IL1RAP (Interleukin 1 receptor accessory protein) in Canis lupus

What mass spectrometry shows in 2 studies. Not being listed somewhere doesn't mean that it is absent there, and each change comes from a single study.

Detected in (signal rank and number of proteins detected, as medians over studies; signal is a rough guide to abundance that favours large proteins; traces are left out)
cerebrospinal fluid | no. 490 of 1000 (1 study)

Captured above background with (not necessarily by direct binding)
anti-GFP pull-downs from MDCK-C7 cells expressing tagged human claudins or GFP | claudin 10b pull-down vs GFP alone | 3.2-fold (n=4)

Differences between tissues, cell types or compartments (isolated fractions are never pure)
pooled cerebrospinal fluid from dogs | SEC fraction 3 (EV-enriched) vs intact CSF | 3.4-fold lower (n=3)